# Vitis vinifera VIT_16s0050g01160, Plectin/eS10 N-terminal domain-containing protein

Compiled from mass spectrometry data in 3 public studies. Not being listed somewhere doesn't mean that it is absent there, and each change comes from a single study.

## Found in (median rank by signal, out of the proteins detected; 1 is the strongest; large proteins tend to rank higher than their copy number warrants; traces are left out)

  berry skin (Vitis vinifera with Vitis labrusca); #330 of 820 (1 study)
  berry skin (Vitis vinifera with Vitis berlandieri with Vitis riparia); #440 of 1000 (1 study)
  leaf petiole (Vitis vinifera with Grapevine red blotch virus); #880 of 4000 (1 study)
  berry mesocarp; #540 of 1400 (1 study)
  berry skin; #540 of 1000 (1 study)
  leaf petiole; #1300 of 3900 (1 study)

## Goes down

  post-veraison vs pre-veraison [berry mesocarp of Niagara Rosada grapevine]: 5.4x (n=3)
  post-veraison vs veraison [berry mesocarp of Niagara Rosada grapevine]: 3.8x (n=3)